**Sus scrofa ATXN2 – Ataxin 2**

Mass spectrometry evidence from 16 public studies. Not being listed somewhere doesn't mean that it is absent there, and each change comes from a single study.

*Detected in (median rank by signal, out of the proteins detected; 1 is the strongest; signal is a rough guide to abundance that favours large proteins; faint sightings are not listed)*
IPEC-J2 cells | rank 840 of 2000 (1 study)
granulosa cells | rank 1400 of 4300 (1 study)
IPEC-J2 cells (Sus scrofa with Salmonella enterica) | rank 990 of 2100 (1 study)
left ventricle | rank 1700 of 5000 (1 study)
right ventricle | rank 1700 of 5000 (1 study)
anterior pituitary cells | rank 2000 of 6400 (1 study)
right atrium | rank 1900 of 5200 (1 study)
left atrium | rank 2000 of 5200 (1 study)
pituitary gland | rank 2200 of 6400 (1 study)
endometrium | rank 2000 of 5100 (1 study)
ileum | rank 1700 of 3300 (1 study)
liver | rank 2400 of 5600 (1 study)
pancreatic ductal organoids | rank 2900 of 8300 (1 study)
pancreas | rank 2600 of 6500 (2 studies, 2400 to 2800)
jejunum | rank 1900 of 3500 (1 study)
longissimus dorsi muscle | rank 2300 of 5100 (1 study)
skeletal muscle | rank 2000 of 3000 (1 study)
cerebral cortex | rank 2900 of 4600 (1 study)
lung | rank 3000 of 4600 (1 study)
caudate nucleus | rank 3200 of 5100 (1 study)
lung | rank 4000 of 6100 (1 study)